## C17G10.2, Cns1/TTC4 wheel domain-containing protein, Caenorhabditis elegans

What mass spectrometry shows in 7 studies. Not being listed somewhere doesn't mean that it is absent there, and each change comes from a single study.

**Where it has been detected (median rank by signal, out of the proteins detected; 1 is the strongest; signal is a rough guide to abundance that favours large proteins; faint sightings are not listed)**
L4 larva — no. 1900 of 6000 (1 study)
young adult — no. 1900 of 5400 (1 study)
whole body — no. 2500 of 5100 (4 studies, 2300 to 3000)
larva — no. 2300 of 3300 (1 study)

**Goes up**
ncl-1 RNAi vs control RNAi at adult day 6, in whole adult Caenorhabditis elegans worms fed E. coli HT115: 1.5x (n=5)
ncl-1 RNAi vs control RNAi at adult day 12, in whole adult Caenorhabditis elegans worms fed E. coli HT115: 1.7x (n=5)

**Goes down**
daf-2(e1370) vs wild type, both at day 15 of adulthood, in whole adult C. elegans worms: 1.9x (n=4)